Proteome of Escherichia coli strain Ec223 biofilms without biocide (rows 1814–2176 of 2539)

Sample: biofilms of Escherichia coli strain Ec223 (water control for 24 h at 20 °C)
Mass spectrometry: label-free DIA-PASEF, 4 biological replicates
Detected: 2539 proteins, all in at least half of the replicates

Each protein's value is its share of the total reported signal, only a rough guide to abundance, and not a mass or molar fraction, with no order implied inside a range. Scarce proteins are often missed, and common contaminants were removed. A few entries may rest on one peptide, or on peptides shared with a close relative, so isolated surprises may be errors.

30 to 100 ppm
gene	protein id	protein
alkB	P05050	Alpha-ketoglutarate-dependent dioxygenase AlkB
argA	P0A6C5	Amino-acid acetyltransferase
arnT	P76473	Undecaprenyl phosphate-alpha-4-amino-4-deoxy-L-arabinose arabinosyl transferase
basS	P30844	Sensor protein BasS
bioH	P13001	Pimeloyl-[acyl-carrier protein] methyl ester esterase
cecR	P0ACU0	HTH-type transcriptional dual regulator CecR
cedA	P0AE60	Cell division activator CedA
cheA	P07363	Chemotaxis protein CheA
clcA	P37019	H(+)/Cl(-) exchange transporter ClcA
cspI	P0A986	Cold shock-like protein CspI
cvrA	P76007	K(+)/H(+) antiporter NhaP2
dgt	P15723	Deoxyguanosinetriphosphate triphosphohydrolase
dicA	P06966	HTH-type transcriptional regulator DicA
fliG	P0ABZ1	Flagellar motor switch protein FliG
folK	P26281	2-amino-4-hydroxy-6-hydroxymethyldihydropteridine pyrophosphokinase
gnsA	P0AC92	Protein GnsA
hemF	P36553	Oxygen-dependent coproporphyrinogen-III oxidase
hyaF	P19932	Hydrogenase-1 operon protein HyaF
iscA	P0AAC8	Iron-binding protein IscA
ldcA	P76008	Murein tetrapeptide carboxypeptidase
lsrD	P0AFS1	Autoinducer 2 import system permease protein LsrD
macA	P75830	Macrolide export protein MacA
malI	P18811	Maltose regulon regulatory protein MalI
mdtK	P37340	Multidrug resistance protein MdtK
menC	P29208	o-succinylbenzoate synthase
mnmC	P77182	tRNA 5-methylaminomethyl-2-thiouridine biosynthesis bifunctional protein MnmC
mtlR	P0AF10	Mannitol operon repressor
murJ	P0AF16	Lipid II flippase MurJ
narX	P0AFA2	Nitrate/nitrite sensor protein NarX
paaH	P76083	3-hydroxyadipyl-CoA dehydrogenase
paaZ	P77455	Bifunctional protein PaaZ
phoR	P08400	Phosphate regulon sensor protein PhoR
ratA	P0AGL5	Ribosome association toxin RatA
rlmD	P55135	23S rRNA (uracil(1939)-C(5))-methyltransferase RlmD
rnhB	P10442	Ribonuclease HII
sapF	P0AAH8	Putrescine export system ATP-binding protein SapF
sbcB	P04995	Exodeoxyribonuclease I
sdhC	P69054	Succinate dehydrogenase cytochrome b556 subunit
srkA	P0C0K3	Stress response kinase A
tabA	P0AF96	Toxin-antitoxin biofilm protein TabA
tdk	P23331	Thymidine kinase
thrP	P27837	Threonine/serine transporter ThrP
tmaR	P0A8M6	Pole-localizer protein TmaR
tsaE	P0AF67	tRNA threonylcarbamoyladenosine biosynthesis protein TsaE
uacR	Q46802	Putative uric acid sigma-54-dependent transcriptional regulator UacR
xdhB	Q46800	Putative xanthine dehydrogenase FAD-binding subunit XdhB
ybjD	P75828	Uncharacterized protein YbjD
ycjF	P0A8R7	UPF0283 membrane protein YcjF
yeiI	P33020	Uncharacterized sugar kinase YeiI
yfcL	P64540	Uncharacterized protein YfcL
yfjD	P37908	UPF0053 inner membrane protein YfjD
yggS	P67080	Pyridoxal phosphate homeostasis protein
yoaE	P0AEC0	UPF0053 inner membrane protein YoaE
zntR	P0ACS5	HTH-type transcriptional regulator ZntR

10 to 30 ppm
gene name	protein id	description
abgA	P77357	p-aminobenzoyl-glutamate hydrolase subunit A
abgB	P76052	p-aminobenzoyl-glutamate hydrolase subunit B
acrR	P0ACS9	HTH-type transcriptional regulator AcrR
aer	P50466	Aerotaxis receptor
amiB	P26365	N-acetylmuramoyl-L-alanine amidase AmiB
ampC	P00811	Beta-lactamase
amtB	P69681	Ammonium transporter AmtB
araA	P08202	L-arabinose isomerase
argI	P04391	Ornithine carbamoyltransferase subunit I
aroM	P0AE28	Protein AroM
aroP	P15993	Aromatic amino acid transport protein AroP
arsC	P0AB96	Arsenate reductase
avtA	P09053	Valine--pyruvate aminotransferase
baeS	P30847	Signal transduction histidine-protein kinase BaeS
barA	P0AEC5	Signal transduction histidine-protein kinase BarA
bcr	P28246	Bicyclomycin resistance protein
betI	P17446	HTH-type transcriptional regulator BetI
bioA	P12995	Adenosylmethionine-8-amino-7-oxononanoate aminotransferase
bioF	P12998	8-amino-7-oxononanoate synthase
borD	P77330	Prophage lipoprotein Bor homolog
caiB	P31572	L-carnitine CoA-transferase
caiD	P31551	Carnitinyl-CoA dehydratase
ccmE	P69490	Cytochrome c-type biogenesis protein CcmE
ccmH	P0ABM9	Cytochrome c-type biogenesis protein CcmH
chaA	P31801	Sodium-potassium/proton antiporter ChaA
chbG	P37794	Chitooligosaccharide deacetylase ChbG
cheB	P07330	Protein-glutamate methylesterase/protein-glutamine glutaminase
cheZ	P0A9H9	Protein phosphatase CheZ
citD	P69330	Citrate lyase acyl carrier protein
clsC	P75919	Cardiolipin synthase C
cobT	P36562	Nicotinate-nucleotide--dimethylbenzimidazole phosphoribosyltransferase
cpxP	P0AE85	Periplasmic protein CpxP
creA	P0AE91	Protein CreA
csiE	P54901	Stationary phase-inducible protein CsiE
csrD	P13518	RNase E specificity factor CsrD
cyaY	P27838	Iron-sulfur cluster assembly protein CyaY
dacD	P33013	D-alanyl-D-alanine carboxypeptidase DacD
dauA	P0AFR2	C4-dicarboxylic acid transporter DauA
decR	P0ACJ5	DNA-binding transcriptional activator DecR
dgcE	P38097	Probable diguanylate cyclase DgcE
dgcP	P76245	Diguanylate cyclase DgcP
dgcZ	P31129	Diguanylate cyclase DgcZ
dinJ	Q47150	Antitoxin DinJ
dnaG	P0ABS5	DNA primase
dnaT	P0A8J2	Replication restart protein DnaT
dtd	P0A6M4	D-aminoacyl-tRNA deacylase
dusC	P33371	tRNA-dihydrouridine(16) synthase
dxr	P45568	1-deoxy-D-xylulose 5-phosphate reductoisomerase
edd	P0ADF6	Phosphogluconate dehydratase
entA	P15047	2,3-dihydro-2,3-dihydroxybenzoate dehydrogenase
entE	P10378	Enterobactin synthase component E
entH	P0A8Y8	Proofreading thioesterase EntH
eptA	P30845	Phosphoethanolamine transferase EptA
evgS	P30855	Sensor protein EvgS
fdhF	P07658	Formate dehydrogenase H
fdoI	P0AEL0	Formate dehydrogenase, cytochrome b556(fdo) subunit
feoA	P0AEL3	Fe(2+) transport protein A
feoB	P33650	Fe(2+) transporter FeoB
fepA	P05825	Ferrienterobactin receptor
fepC	P23878	Ferric enterobactin transport ATP-binding protein FepC
fes	P13039	Iron(III) enterobactin esterase
fetB	P77307	Probable iron export permease protein FetB
fhlA	P19323	Formate hydrogenlyase transcriptional activator FhlA
fhuE	P16869	Hydroxamate siderophore receptor FhuE
fimC	P31697	Chaperone protein FimC
flgM	P0AEM4	Negative regulator of flagellin synthesis
fliI	P52612	Flagellum-specific ATP synthase
fsaA	P78055	Fructose-6-phosphate aldolase 1
fsr	P52067	Fosmidomycin resistance protein
ftsQ	P06136	Cell division protein FtsQ
fucR	P0ACK8	L-fucose operon activator
fxsA	P37147	UPF0716 protein FxsA
gcvR	P0A9I3	Glycine cleavage system transcriptional repressor
gfcB	P75884	Uncharacterized lipoprotein GfcB
glcA	Q46839	Glycolate permease GlcA
glcF	P52074	Glycolate oxidase iron-sulfur subunit
glpG	P09391	Rhomboid protease GlpG
gltS	P0AER8	Sodium/glutamate symporter
gph	P32662	Phosphoglycolate phosphatase
hcr	P75824	NADH oxidoreductase HCR
hdfR	P0A8R9	HTH-type transcriptional regulator HdfR
helD	P15038	DNA helicase IV
hemA	P0A6X1	Glutamyl-tRNA reductase
hipA	P23874	Serine/threonine-protein kinase toxin HipA
hisM	P0AEU3	Histidine/lysine/arginine/ornithine transport system permease protein HisM
hiuH	P76341	5-hydroxyisourate hydrolase
hmp	P24232	Flavohemoprotein
holB	P28631	DNA polymerase III subunit delta'
hslR	P0ACG8	Heat shock protein 15
hyaE	P19931	Hydrogenase-1 operon protein HyaE
hycA	P0AEV4	Formate hydrogenlyase regulatory protein HycA
hycB	P0AAK1	Formate hydrogenlyase subunit 2
hyuA	Q46806	D-phenylhydantoinase
iap	P10423	Alkaline phosphatase isozyme conversion protein
iraP	P0AAN9	Anti-adapter protein IraP
ispB	P0AD57	Octaprenyl diphosphate synthase
ispD	Q46893	2-C-methyl-D-erythritol 4-phosphate cytidylyltransferase
kch	P31069	Voltage-gated potassium channel Kch
kdgK	P37647	2-dehydro-3-deoxygluconokinase
kduD	P37769	2-dehydro-3-deoxy-D-gluconate 5-dehydrogenase
kefC	P03819	Glutathione-regulated potassium-efflux system protein KefC
kefF	P0A754	Glutathione-regulated potassium-efflux system ancillary protein KefF
kefG	P0A756	Glutathione-regulated potassium-efflux system ancillary protein KefG
kptA	P39380	RNA 2'-phosphotransferase
lgt	P60955	Phosphatidylglycerol--prolipoprotein diacylglyceryl transferase
lhgD	P37339	L-2-hydroxyglutarate dehydrogenase
livF	P22731	High-affinity branched-chain amino acid transport ATP-binding protein LivF
lolE	P75958	Lipoprotein-releasing system transmembrane protein LolE
lplT	P39196	Lysophospholipid transporter LplT
lpxB	P10441	Lipid-A-disaccharide synthase
lsrC	P77672	Autoinducer 2 import system permease protein LsrC
lysA	P00861	Diaminopimelate decarboxylase
lysP	P25737	Lysine-specific permease LysP
macB	P75831	Macrolide export ATP-binding/permease protein MacB
malS	P25718	Periplasmic alpha-amylase
mdlA	P77265	Multidrug resistance-like ATP-binding protein MdlA
mdlB	P0AAG5	Multidrug resistance-like ATP-binding protein MdlB
mdtA	P76397	Multidrug resistance protein MdtA
mdtM	P39386	Multidrug resistance protein MdtM
menA	P32166	1,4-dihydroxy-2-naphthoate octaprenyltransferase
mepA	P0C0T5	Penicillin-insensitive murein endopeptidase
mepK	P0AB06	Peptidoglycan L,D-endopeptidase MepK
metN	P30750	Methionine import ATP-binding protein MetN
mgsA	P0A731	Methylglyoxal synthase
mgtA	P0ABB8	Magnesium-transporting ATPase, P-type 1
mlaE	P64606	Intermembrane phospholipid transport system permease protein MlaE
mliC	P28224	Membrane-bound lysozyme inhibitor of C-type lysozyme
mngR	P13669	Mannosyl-D-glycerate transport/metabolism system repressor MngR
mntH	P0A769	Divalent metal cation transporter MntH
mocA	Q46810	Molybdenum cofactor cytidylyltransferase
modC	P09833	Molybdenum import ATP-binding protein ModC
mpaA	P0ACV6	Murein peptide amidase A
mprA	P0ACR9	Transcriptional repressor MprA
mqo	P33940	Malate:quinone oxidoreductase
mscM	P39285	Miniconductance mechanosensitive channel MscM
murR	P77245	HTH-type transcriptional regulator MurR
mutH	P06722	DNA mismatch repair protein MutH
nadB	P10902	L-aspartate oxidase
nanM	P39371	N-acetylneuraminate epimerase
narI	P11350	Respiratory nitrate reductase 1 gamma chain
narP	P31802	Nitrate/nitrite response regulator protein NarP
narW	P19317	Probable nitrate reductase molybdenum cofactor assembly chaperone NarW
nemR	P67430	HTH-type transcriptional repressor NemR
nhaA	P13738	Na(+)/H(+) antiporter NhaA
nrdE	P39452	Ribonucleoside-diphosphate reductase 2 subunit alpha
nudK	P37128	GDP-mannose pyrophosphatase
nuoL	P33607	NADH-quinone oxidoreductase subunit L
ompT	P09169	Protease 7
opgE	P75785	Phosphoethanolamine transferase OpgE
otnI	Q46891	2-oxo-tetronate isomerase
otnK	Q46889	3-oxo-tetronate kinase
paaG	P77467	1,2-epoxyphenylacetyl-CoA isomerase
paaK	P76085	Phenylacetate-coenzyme A ligase
paaX	P76086	Transcriptional repressor PaaX
pabB	P05041	Aminodeoxychorismate synthase component 1
panB	P31057	3-methyl-2-oxobutanoate hydroxymethyltransferase
panZ	P37613	PanD regulatory factor
paoC	P77489	Aldehyde oxidoreductase molybdenum-binding subunit PaoC
pbpG	P0AFI5	D-alanyl-D-alanine endopeptidase
pdeC	P32701	Probable cyclic di-GMP phosphodiesterase PdeC
pdeG	P75995	Probable cyclic di-GMP phosphodiesterase PdeG
pdeL	P21514	Cyclic di-GMP phosphodiesterase PdeL
pdxA	P19624	4-hydroxythreonine-4-phosphate dehydrogenase
pgsA	P0ABF8	CDP-diacylglycerol--glycerol-3-phosphate 3-phosphatidyltransferase
pheP	P24207	Phenylalanine-specific permease
phnO	P16691	Aminoalkylphosphonate N-acetyltransferase
phoA	P00634	Alkaline phosphatase
phoU	P0A9K7	Phosphate-specific transport system accessory protein PhoU
pldB	P07000	Lysophospholipase L2
pliG	P76002	Inhibitor of g-type lysozyme
plsX	P27247	Phosphate acyltransferase
plsY	P60782	Probable glycerol-3-phosphate acyltransferase
potB	P0AFK4	Spermidine/putrescine transport system permease protein PotB
potH	P31135	Putrescine transport system permease protein PotH
priA	P17888	Replication restart protein PriA
priB	P07013	Replication restart protein PriB
priC	P23862	Replication restart protein PriC
proXp-y	P64483	Multifunctional Ser/Thr-tRNA deacylase ProXp-y
puuA	P78061	Gamma-glutamylputrescine synthetase PuuA
puuC	P23883	NADP/NAD-dependent aldehyde dehydrogenase PuuC
puuE	P50457	4-aminobutyrate aminotransferase PuuE
qseB	P52076	Transcriptional regulatory protein QseB
qseC	P40719	Sensor protein QseC
queA	P0A7F9	S-adenosylmethionine:tRNA ribosyltransferase-isomerase
raiA	P0AD49	Ribosome-associated inhibitor A
rbsC	P0AGI1	Ribose import permease protein RbsC
rclR	P77379	RCS-specific HTH-type transcriptional activator RclR
recB	P08394	RecBCD enzyme subunit RecB
recC	P07648	RecBCD enzyme subunit RecC
rep	P09980	ATP-dependent DNA helicase Rep
rimI	P0A944	[Ribosomal protein bS18]-alanine N-acetyltransferase
rlhA	P76104	23S rRNA 5-hydroxycytidine C2501 synthase
rnk	P0AFW4	Regulator of nucleoside diphosphate kinase
rnt	P30014	Ribonuclease T
rpoH	P0AGB3	RNA polymerase sigma factor RpoH
rspR	P0ACM2	HTH-type transcriptional repressor RspR
rsxC	P77611	Ion-translocating oxidoreductase complex subunit C
rutR	P0ACU2	HTH-type transcriptional regulator RutR
sapC	P0AGH5	Putrescine export system permease protein SapC
sbcD	P0AG76	Nuclease SbcCD subunit D
sbmA	P0AFY6	Peptide antibiotic transporter SbmA
sbmC	P33012	DNA gyrase inhibitor
scpB	P52045	Methylmalonyl-CoA decarboxylase
srlD	P05707	Sorbitol-6-phosphate 2-dehydrogenase
srlE	P56580	PTS system glucitol/sorbitol-specific EIIB component
ssuA	P75853	Putative aliphatic sulfonates-binding protein
ssuD	P80645	Alkanesulfonate monooxygenase
sufD	P77689	Iron-sulfur cluster assembly protein SufD
surE	P0A840	5'/3'-nucleotidase SurE
tap	P07018	Methyl-accepting chemotaxis protein IV
tauD	P37610	Alpha-ketoglutarate-dependent taurine dioxygenase
tdcG	P42630	L-serine dehydratase TdcG
thiB	P31550	Thiamine-binding periplasmic protein
tilS	P52097	tRNA(Ile)-lysidine synthase
tolA	P19934	Tol-Pal system protein TolA
treF	P62601	Cytoplasmic trehalase
treR	P36673	HTH-type transcriptional regulator TreR
trhO	P24188	tRNA uridine(34) hydroxylase
trpE	P00895	Anthranilate synthase component 1
trpGD	P00904	Bifunctional protein TrpGD
tusB	P45530	Protein TusB
tusC	P45531	Protein TusC
tusE	P0AB18	Sulfurtransferase TusE
ubiJ	P0ADP7	Ubiquinone biosynthesis accessory factor UbiJ
ugd	P76373	UDP-glucose 6-dehydrogenase
ulaB	P69822	Ascorbate-specific PTS system EIIB component
usg	P08390	USG-1 protein
waaC	P24173	Lipopolysaccharide heptosyltransferase 1
xdhC	Q46801	Putative xanthine dehydrogenase iron-sulfur-binding subunit XdhC
xerD	P0A8P8	Tyrosine recombinase XerD
xseA	P04994	Exodeoxyribonuclease 7 large subunit
xseB	P0A8G9	Exodeoxyribonuclease 7 small subunit
xylA	P00944	Xylose isomerase
xylR	P0ACI3	Xylose operon regulatory protein
yacG	P0A8H8	DNA gyrase inhibitor YacG
yafE	P30866	Uncharacterized protein YafE
yaiW	P77562	Uncharacterized protein YaiW
ybaL	P39830	Putative cation/proton antiporter YbaL
ybbP	P77504	Uncharacterized ABC transporter permease YbbP
ybdG	P0AAT4	Mechanosensing system component YbdG
ybgC	P0A8Z3	Acyl-CoA thioester hydrolase YbgC
ybhF	P0A9U1	Probable multidrug ABC transporter ATP-binding protein YbhF
ybiA	P30176	N-glycosidase YbiA
ybiO	P75783	Moderate conductance mechanosensitive channel YbiO
ybiX	P75779	PKHD-type hydroxylase YbiX
ybjN	P0AAY6	Uncharacterized protein YbjN
ybjT	P75822	Putative NAD(P)-binding protein YbjT
ycgR	P76010	Flagellar brake protein YcgR
ycgV	P76017	Probable autotransporter YcgV
ychA	P0AGM5	UPF0162 protein YchA
yciT	P76034	Uncharacterized HTH-type transcriptional regulator YciT
ydcF	P34209	Protein YdcF
ydcR	P77730	Uncharacterized HTH-type transcriptional regulator YdcR
ydfI	P77260	Uncharacterized oxidoreductase YdfI
ydjH	P77493	Uncharacterized sugar kinase YdjH
ydjL	P77539	Uncharacterized zinc-type alcohol dehydrogenase-like protein YdjL
ydjZ	P76221	TVP38/TMEM64 family inner membrane protein YdjZ
yecA	P0AD05	Uncharacterized protein YecA
yedJ	P46144	Uncharacterized protein YedJ
yegD	P36928	Uncharacterized chaperone protein YegD
yegV	P76419	Uncharacterized sugar kinase YegV
yehX	P33360	Glycine betaine uptake system ATP-binding protein YehX
yeiS	P64536	Uncharacterized protein YeiS
yejL	P0AD24	UPF0352 protein YejL
yfaZ	P76471	Outer membrane protein YfaZ
yfgG	P64545	Protein YfgG
yfhL	P52102	Ferredoxin YfhL
yfiL	P11289	Uncharacterized protein YfiL
ygaZ	P76630	Inner membrane protein YgaZ
ygdG	P38506	Flap endonuclease Xni
ygeA	P03813	Broad specificity amino-acid racemase YgeA
ygeR	Q46798	Uncharacterized lipoprotein YgeR
ygfA	P0AC28	5-formyltetrahydrofolate cyclo-ligase
yggU	P52060	UPF0235 protein YggU
ygiD	P24197	4,5-DOPA dioxygenase extradiol
yhfZ	P45552	Uncharacterized protein YhfZ
yiaC	P37664	Peptidyl-lysine N-acetyltransferase YiaC
yibQ	P37691	Uncharacterized protein YibQ
yicH	P31433	AsmA family protein YicH
yigI	P0ADP2	Medium/long-chain acyl-CoA thioesterase YigI
yigL	P27848	Pyridoxal phosphate phosphatase YigL
yihF	P32128	Uncharacterized protein YihF
yihL	P0ACM9	Uncharacterized HTH-type transcriptional regulator YihL
yihM	P32134	Uncharacterized protein YihM
yjbB	P0AF43	Putative inorganic phosphate export protein YjbB
yjcO	P0AF56	Sel1-repeat-containing protein YjcO
yjiL	P39383	Uncharacterized protein YjiL
yjjI	P37342	Uncharacterized protein YjjI
yjjU	P39407	Uncharacterized protein YjjU
yjjX	P39411	Inosine/xanthosine triphosphatase
ykgA	P77601	Putative HTH-type transcriptional regulator YkgA
yliI	P75804	Aldose sugar dehydrogenase YliI
ymjA	P0ACV8	Uncharacterized protein YmjA
ynfB	P76170	UPF0482 protein YnfB
ynfE	P77374	Putative dimethyl sulfoxide reductase chain YnfE
ynfF	P77783	Probable dimethyl sulfoxide reductase chain YnfF
ynfL	P77559	Uncharacterized HTH-type transcriptional regulator YnfL
ynjD	P76909	Uncharacterized ABC transporter ATP-binding protein YnjD
yoaA	P76257	ATP-dependent DNA helicase YoaA
yohD	P33366	Inner membrane protein YohD
yojI	P33941	ABC transporter ATP-binding/permease protein YojI
ypdB	P0AE39	Transcriptional regulatory protein YpdB
yphA	P0AD47	Inner membrane protein YphA
yqeF	Q46939	Probable acetyl-CoA acetyltransferase
yqiA	P0A8Z7	Esterase YqiA
yqjA	P0AA63	Inner membrane protein YqjA
yrfG	P64636	GMP/IMP nucleotidase YrfG
zapB	P0AF36	Cell division protein ZapB
znuC	P0A9X1	Zinc import ATP-binding protein ZnuC